**ckmt1 Creatine kinase U-type, mitochondrial in Danio rerio**

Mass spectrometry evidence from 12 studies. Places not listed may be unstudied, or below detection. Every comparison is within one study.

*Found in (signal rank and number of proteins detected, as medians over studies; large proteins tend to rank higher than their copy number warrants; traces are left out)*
  gut  rank 27 of 480 (1 study)
  tectum and habenula  rank 50 of 720 (1 study)
  telencephalon  rank 80 of 700 (1 study)
  medulla oblongata  rank 77 of 580 (1 study)
  liver  rank 200 of 3000 (2 studies, 91 to 300)
  embryo  rank 350 of 1500 (1 study)
  sperm  rank 670 of 4700 (1 study)
  gastrointestinal tract  rank 410 of 1700 (1 study)
  eye  rank 450 of 1700 (2 studies, 290 to 620)
  testis  rank 400 of 1100 (1 study)
  larval trunk  rank 1400 of 5700 (1 study)
  atrium  rank 1500 of 5300 (1 study)
  ventricle  rank 3300 of 5000 (1 study)

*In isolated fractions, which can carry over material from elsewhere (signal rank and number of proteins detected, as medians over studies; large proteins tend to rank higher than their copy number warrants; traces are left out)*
  brain, myelin  rank 47 of 480 (1 study)

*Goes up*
  whole eyes of adult zebrafish; bbs1 knockout vs wild type: 2.3-fold (n=4)